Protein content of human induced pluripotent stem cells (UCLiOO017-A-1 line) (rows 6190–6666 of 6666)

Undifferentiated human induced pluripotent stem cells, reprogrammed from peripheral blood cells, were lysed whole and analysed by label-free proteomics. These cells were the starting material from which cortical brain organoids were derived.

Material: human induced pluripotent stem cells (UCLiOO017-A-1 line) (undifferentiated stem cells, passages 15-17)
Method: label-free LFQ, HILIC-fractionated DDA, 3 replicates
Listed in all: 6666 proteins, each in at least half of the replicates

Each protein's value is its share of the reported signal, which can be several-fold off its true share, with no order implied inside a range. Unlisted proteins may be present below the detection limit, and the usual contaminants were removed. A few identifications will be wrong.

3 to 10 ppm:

| gene | protein id |
| --- | --- |
| ABHD14B | Q96IU4 |
| ABRAXAS1 | Q6UWZ7 |
| ACD | Q96AP0 |
| ACP6 | Q9NPH0 |
| ACTR6 | Q9GZN1 |
| ADAMTS19 | Q8TE59 |
| AKNA | Q7Z591 |
| ANAPC16 | Q96DE5 |
| ANKRD11 | Q6UB99 |
| ANKRD39 | Q53RE8 |
| ANKRD52 | Q8NB46 |
| AP4M1 | O00189 |
| APBA3 | O96018 |
| ATP8A1 | Q9Y2Q0 |
| B3GALT6 | Q96L58 |
| B4GALT7 | Q9UBV7 |
| BACH1 | O14867 |
| BBX | Q8WY36 |
| BCL2L1 | Q07817 |
| BSCL2 | Q96G97 |
| C15orf40 | Q8WUR7 |
| C5orf24 | Q7Z6I8 |
| C8orf82 | Q6P1X6 |
| CAV1 | Q03135 |
| CCDC61 | Q9Y6R9 |
| CCDC71 | Q8IV32 |
| CD44 | P16070 |
| CDK8 | P49336 |
| CDR2 | Q01850 |
| CEBPZOS | A8MTT3 |
| CENPQ | Q7L2Z9 |
| CHDH | Q8NE62 |
| CIR1 | Q86X95 |
| CLMN | Q96JQ2 |
| CMC2 | Q9NRP2 |
| CNOT6 | Q9ULM6 |
| COCH | O43405 |
| COMMD7 | Q86VX2 |
| COP1 | Q8NHY2 |
| CSPG4 | Q6UVK1 |
| CYB5R4 | Q7L1T6 |
| DCAF15 | Q66K64 |
| DGCR2 | P98153 |
| DNAJB4 | Q9UDY4 |
| DPPA2 | Q7Z7J5 |
| DTNBP1 | Q96EV8 |
| DTWD2 | Q8NBA8 |
| EHHADH | Q08426 |
| EPM2AIP1 | Q7L775 |
| ERICH5 | Q6P6B1 |
| ESCO1 | Q5FWF5 |
| ETS1 | P14921 |
| FAM111A | Q96PZ2 |
| FANCA | O15360 |
| FEM1A | Q9BSK4 |
| FEM1B | Q9UK73 |
| FIGNL1 | Q6PIW4 |
| FKBP7 | Q9Y680 |
| FNDC3B | Q53EP0 |
| GALC | P54803 |
| GCHFR | P30047 |
| GLT8D1 | Q68CQ7 |
| GNPTAB | Q3T906 |
| GON7 | Q9BXV9 |
| GRID2 | O43424 |
| GTPBP2 | Q9BX10 |
| HDDC3 | Q8N4P3 |
| HLA-B | P01889 |
| HLA-E | P13747 |
| HPS5 | Q9UPZ3 |
| KANK2 | Q63ZY3 |
| KANSL2 | Q9H9L4 |
| KAT6B | Q8WYB5 |
| KCTD15 | Q96SI1 |
| KDM4B | O94953 |
| KLHL9 | Q9P2J3 |
| LIPE | Q05469 |
| LZTS3 | O60299 |
| MAD2L1BP | Q15013 |
| MAGEL2 | Q9UJ55 |
| MAN2C1 | Q9NTJ4 |
| MARK4 | Q96L34 |
| MBIP | Q9NS73 |
| MCM10 | Q7L590 |
| MCUR1 | Q96AQ8 |
| MGAT5 | Q09328 |
| MIPOL1 | Q8TD10 |
| MKNK1 | Q9BUB5 |
| MOCOS | Q96EN8 |
| MOCS2 | O96007 |
| MT-CO3 | P00414 |
| MTG2 | Q9H4K7 |
| MTHFS | P49914 |
| MYO9A | B2RTY4 |
| NEIL2 | Q969S2 |
| NHS | Q6T4R5 |
| NOTCH3 | Q9UM47 |
| NR2C2 | P49116 |
| NRP2 | O60462 |
| OLFML2B | Q68BL8 |
| PABIR1 | Q96E09 |
| PANK1 | Q8TE04 |
| POT1 | Q9NUX5 |
| PPFIA3 | O75145 |
| PPT2 | Q9UMR5 |
| PRELID1 | Q9Y255 |
| PRELID3B | Q9Y3B1 |
| PRKD1 | Q15139 |
| PRPF40B | Q6NWY9 |
| PTPMT1 | Q8WUK0 |
| RAB19 | A4D1S5 |
| RALB | P11234 |
| RBMS2 | Q15434 |
| RIOK3 | O14730 |
| RMC1 | Q96DM3 |
| RTKN2 | Q8IZC4 |
| SAPCD2 | Q86UD0 |
| SARAF | Q96BY9 |
| SC5D | O75845 |
| SERINC1 | Q9NRX5 |
| SH2D4A | Q9H788 |
| SH3BGR | P55822 |
| SHCBP1 | Q8NEM2 |
| SLC27A1 | Q6PCB7 |
| SLC30A7 | Q8NEW0 |
| SLC37A4 | O43826 |
| SMIM12 | Q96EX1 |
| SOS1 | Q07889 |
| SPATA33 | Q96N06 |
| SPR | P35270 |
| STAT6 | P42226 |
| STIL | Q15468 |
| STX2 | P32856 |
| STXBP6 | Q8NFX7 |
| SUV39H2 | Q9H5I1 |
| SYK | P43405 |
| TAF3 | Q5VWG9 |
| TARBP1 | Q13395 |
| TGFBI | Q15582 |
| TGFBR1 | P36897 |
| TMEM131L | A2VDJ0 |
| TNKS | O95271 |
| TRIM6 | Q9C030 |
| TRMT10A | Q8TBZ6 |
| TRMT12 | Q53H54 |
| TSTD2 | Q5T7W7 |
| TUFT1 | Q9NNX1 |
| TYW3 | Q6IPR3 |
| UBE2J2 | Q8N2K1 |
| UPP1 | Q16831 |
| VASN | Q6EMK4 |
| WDR45 | Q9Y484 |
| YAE1 | Q9NRH1 |
| ZBTB44 | Q8NCP5 |
| ZFP37 | Q9Y6Q3 |
| ZFP64 | Q9NTW7 |
| ZFX/ZFY | P17010 |
| ZGRF1 | Q86YA3 |
| ZNF114 | Q8NC26 |
| ZNF134 | P52741 |
| ZNF444 | Q8N0Y2 |
| ZNF551 | Q7Z340 |
| ZNF587B | E7ETH6 |
| ZNF625 | Q96I27 |
| ZNF655 | Q8N720 |
| ZNF668 | Q96K58 |

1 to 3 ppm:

| gene | accession |
| --- | --- |
| ABCC5 | O15440 |
| ABCD4 | O14678 |
| ACAD10 | Q6JQN1 |
| ACP5 | P13686 |
| ADARB1 | P78563 |
| AFAP1 | Q8N556 |
| AFAP1L2 | Q8N4X5 |
| AGAP1 | E7EUN2 |
| AGO3 | Q9H9G7 |
| AIRIM | Q9NX04 |
| AKIRIN1 | Q9H9L7 |
| AKIRIN2 | Q53H80 |
| AMER1 | Q5JTC6 |
| AMPD3 | Q01432 |
| ANGEL1 | Q9UNK9 |
| ANKRD16 | Q6P6B7 |
| AP4B1 | Q9Y6B7 |
| ARHGAP27 | Q6ZUM4 |
| ART5 | Q96L15 |
| ATAD3B | Q5T9A4 |
| ATG14 | Q6ZNE5 |
| ATP13A3 | Q9H7F0 |
| ATP9B | O43861 |
| AXIN1 | O15169 |
| BAP1 | Q92560 |
| BAZ2B | Q9UIF8 |
| BRSK1 | Q8TDC3 |
| BRWD3 | Q6RI45 |
| C17orf75 | Q9HAS0 |
| C18orf21 | Q32NC0 |
| CAMK4 | Q16566 |
| CAPN15 | O75808 |
| CBLC | Q9ULV8 |
| CBR4 | Q8N4T8 |
| CCDC141 | Q6ZP82 |
| CCDC77 | Q9BR77 |
| CCDC82 | Q8N4S0 |
| CCP110 | O43303 |
| CD320 | Q9NPF0 |
| CENATAC | Q86UT8 |
| CENPK | Q9BS16 |
| CEP68 | Q76N32 |
| CEP72 | Q9P209 |
| CHST4 | Q8NCG5 |
| CLC | Q05315 |
| CLP1 | Q92989 |
| CNKSR2 | Q8WXI2 |
| COL2A1 | P02458 |
| COX18 | Q8N8Q8 |
| CRAT | P43155 |
| CRB3 | Q9BUF7 |
| CRYBG3 | Q68DQ2 |
| CXXC5 | Q7LFL8 |
| DAB2 | P98082 |
| DCAF10 | Q5QP82 |
| DCAF12L1 | Q5VU92 |
| DGKA | P23743 |
| DIP2C | A0A0U1RQW6 |
| DMTF1 | Q9Y222 |
| DNAJB9 | Q9UBS3 |
| DNLZ | Q5SXM8 |
| DNTTIP1 | Q9H147 |
| DOT1L | Q8TEK3 |
| DPH6 | Q7L8W6 |
| DSE | Q9UL01 |
| EDNRB | P24530 |
| EGFL7 | Q9UHF1 |
| EIF2AK1 | Q9BQI3 |
| ELMO3 | Q96BJ8 |
| EML2 | O95834 |
| ENDOD1 | O94919 |
| EPC2 | Q52LR7 |
| ERCC6 | Q03468 |
| ESCO2 | Q56NI9 |
| FAM171A2 | A8MVW0 |
| FAM219B | Q5XKK7 |
| FAM3A | P98173 |
| FANCE | Q9HB96 |
| FASTKD3 | Q14CZ7 |
| FDX1 | P10109 |
| FERMT1 | Q9BQL6 |
| FHDC1 | Q9C0D6 |
| FHIP1A | Q05DH4 |
| FIRRM | Q9NSG2 |
| FIS1 | Q9Y3D6 |
| FKBPL | Q9UIM3 |
| FKRP | Q9H9S5 |
| FRAT2/FRAT1 | O75474 |
| FUT8 | Q9BYC5 |
| GALNT12 | Q8IXK2 |
| GCFC2 | P16383 |
| GKAP1 | Q5VSY0 |
| GPATCH11 | Q8N954 |
| GPRASP3 | Q6PI77 |
| GRIP1 | Q9Y3R0 |
| GTPBP8 | Q8N3Z3 |
| H6PD | O95479 |
| H7C1Q1 | H7C1Q1 |
| HASPIN | Q8TF76 |
| HELZ2 | Q9BYK8 |
| HEMK2 | Q9Y5N5 |
| HEXIM2 | Q96MH2 |
| HOMEZ | Q8IX15 |
| HS6ST1 | O60243 |
| HSPB8 | Q9UJY1 |
| ICAM1 | P05362 |
| ID3 | Q02535 |
| IFRD1 | O00458 |
| IFT172 | Q9UG01 |
| IFT43 | Q96FT9 |
| IFT46 | Q9NQC8 |
| IFT56 | A0AVF1 |
| IGDCC3 | Q8IVU1 |
| IKBKE | Q14164 |
| INPP5A | Q14642 |
| IRS1 | P35568 |
| ITFG2 | Q969R8 |
| ITGA1 | P56199 |
| JUND | P17535 |
| KAT14 | Q9H8E8 |
| KCTD17 | Q8N5Z5 |
| KHNYN | O15037 |
| KIAA0586 | Q9BVV6 |
| KIF18A | Q8NI77 |
| KIF18B | Q86Y91 |
| KIZ | Q2M2Z5 |
| KLF13 | Q9Y2Y9 |
| KLHL12 | Q53G59 |
| KLHL22 | Q53GT1 |
| KLHL36 | Q8N4N3 |
| LARGE1 | O95461 |
| LGALS8 | O00214 |
| LNPK | Q9C0E8 |
| MAGI3 | Q5TCQ9 |
| MAP3K20 | Q9NYL2 |
| MATN3 | O15232 |
| MCF2L | O15068 |
| MDM4 | O15151 |
| METTL17 | Q9H7H0 |
| METTL21A | Q8WXB1 |
| MFAP2 | P55001 |
| MIER3 | Q7Z3K6 |
| MOB4 | Q9Y3A3 |
| MOCS1 | Q9NZB8 |
| MRPL51 | Q4U2R6 |
| MRPL53 | Q96EL3 |
| MTRF1L | Q9UGC7 |
| MYNN | Q9NPC7 |
| NAT9 | Q9BTE0 |
| NATD1 | Q8N6N6 |
| NDN | Q99608 |
| NEK7 | Q8TDX7 |
| NELL2 | Q99435 |
| NFATC4 | Q14934 |
| NME6 | O75414 |
| NR2F6 | P10588 |
| NRK | Q7Z2Y5 |
| OLFM1 | Q99784 |
| OLFML2A | Q68BL7 |
| OMA1 | Q96E52 |
| OTULINL | Q9NUU6 |
| PAAT | Q9H8K7 |
| PARP12 | Q9H0J9 |
| PCGF1 | Q9BSM1 |
| PCNT | O95613 |
| PDCD7 | Q8N8D1 |
| PDK1 | Q15118 |
| PELI2 | Q9HAT8 |
| PEX26 | Q7Z412 |
| PEX7 | O00628 |
| PFKFB4 | Q16877 |
| PHF20L1 | A8MW92 |
| PIK3CD | O00329 |
| PLCXD1 | Q9NUJ7 |
| PLEKHA8/PLEKHA8P1 | Q96JA3 |
| PLSCR3 | Q9NRY6 |
| POC5 | Q8NA72 |
| POLL | Q9UGP5 |
| POMT2 | Q9UKY4 |
| PPM1J | Q5JR12 |
| PRDM11 | Q9NQV5 |
| PRR11 | Q96HE9 |
| PRXL2B | Q8TBF2 |
| PUSL1 | Q8N0Z8 |
| QPCT | Q16769 |
| RAB33A | Q14088 |
| RANBP6 | O60518 |
| RASSF4 | Q9H2L5 |
| RBP7 | Q96R05 |
| RETREG3 | Q86VR2 |
| RFX5 | P48382 |
| RFX7 | Q2KHR2 |
| RGPD8 | O14715 |
| RGS10 | O43665 |
| RHBDF2 | Q6PJF5 |
| RHOC | P08134 |
| RIC1 | Q4ADV7 |
| RMND5A | Q9H871 |
| RNF185 | Q96GF1 |
| RNF34 | Q969K3 |
| RNF8 | O76064 |
| RPP14 | O95059 |
| RRN3 | Q9NYV6 |
| RTN4R | Q9BZR6 |
| RUFY2 | Q8WXA3 |
| SEPSECS | Q9HD40 |
| SESN1 | Q9Y6P5 |
| SETD1B | Q9UPS6 |
| SHFL | Q9NUL5 |
| SLC15A4 | Q8N697 |
| SLC25A19 | Q9HC21 |
| SLC26A2 | P50443 |
| SLC29A2 | Q14542 |
| SLC38A4 | Q969I6 |
| SLC39A7 | Q92504 |
| SLC7A2 | P52569 |
| SMIM20 | Q8N5G0 |
| SMPD2 | O60906 |
| SMYD4 | Q8IYR2 |
| SNAPC1 | Q16533 |
| SNX16 | P57768 |
| SNX24 | Q9Y343 |
| SREK1IP1 | Q8N9Q2 |
| ST14 | Q9Y5Y6 |
| ST6GALNAC3 | Q8NDV1 |
| ST7 | Q9NRC1 |
| STAP2 | Q9UGK3 |
| STC2 | O76061 |
| STK35 | Q8TDR2 |
| SUSD5 | O60279 |
| SYNE4 | Q8N205 |
| TAPBP | O15533 |
| TATDN3 | Q17R31 |
| TBC1D1 | Q86TI0 |
| TBC1D10A | Q9BXI6 |
| TBCK | Q8TEA7 |
| TCEAL5 | Q5H9L2 |
| TCEAL7 | Q9BRU2 |
| TGFBRAP1 | Q8WUH2 |
| THAP11 | Q96EK4 |
| TIAM1 | Q13009 |
| TICRR | Q7Z2Z1 |
| TLE4 | Q04727 |
| TMBIM1 | Q969X1 |
| TMCO6 | Q96DC7 |
| TMEM63A | O94886 |
| TNIP1 | Q15025 |
| TOR3A | Q9H497 |
| TOX | O94900 |
| TRAF7 | Q6Q0C0 |
| TRIM13 | O60858 |
| TRIM4 | Q9C037 |
| TRPM7 | Q96QT4 |
| TTC7A | Q9ULT0 |
| TULP3 | O75386 |
| UAP1L1 | Q3KQV9 |
| UBTD1 | Q9HAC8 |
| USE1 | Q9NZ43 |
| UXT | Q9UBK9 |
| VCPKMT | Q9H867 |
| VWDE | Q8N2E2 |
| WASHC3 | Q9Y3C0 |
| WIPF3 | A6NGB9 |
| WWC1 | Q8IX03 |
| WWOX | Q9NZC7 |
| WWTR1 | Q9GZV5 |
| YJU2B | P13994 |
| ZBED5 | Q49AG3 |
| ZBTB1 | Q9Y2K1 |
| ZC3HAV1L | Q96H79 |
| ZCCHC10 | Q8TBK6 |
| ZFAND1 | Q8TCF1 |
| ZFAND3 | Q9H8U3 |
| ZFP42 | Q96MM3 |
| ZFP82 | Q8N141 |
| ZFPL1 | O95159 |
| ZMYND19 | Q96E35 |
| ZNF202 | O95125 |
| ZNF286A | Q9HBT8 |
| ZNF408 | Q9H9D4 |
| ZNF521 | Q96K83 |
| ZNF552 | Q9H707 |
| ZNF581 | Q9P0T4 |
| ZNF66/ZNF506 | Q6ZN08 |
| ZNF670 | Q9BS34 |
| ZNF697 | Q5TEC3 |
| ZNF7 | P17097 |
| ZNF784 | Q8NCA9 |
| ZNF829 | Q3KNS6 |
| ZNF865 | P0CJ78 |
| ZUP1 | Q96AP4 |

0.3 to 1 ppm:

| gene name | accession |
| --- | --- |
| ACOT11 | Q8WXI4 |
| AP1AR | Q63HQ0 |
| CDC14A | Q9UNH5 |
| CHRNA5 | P30532 |
| CNTLN | Q9NXG0 |
| DHDDS | Q86SQ9 |
| GHDC | Q8N2G8 |
| GPR143 | P51810 |
| HSPA12B | Q96MM6 |
| MCPH1 | Q8NEM0 |
| RASGRP2 | Q7LDG7 |
| RNF41 | Q9H4P4 |
| SCLT1 | Q96NL6 |
| SMARCA2 | P51531 |
| TADA2B | Q86TJ2 |
| TRAPPC6A | O75865 |
| TTLL4 | Q14679 |
| UNC93B1 | Q9H1C4 |
| ZNF397 | Q8NF99 |
| ZNF486 | Q96H40 |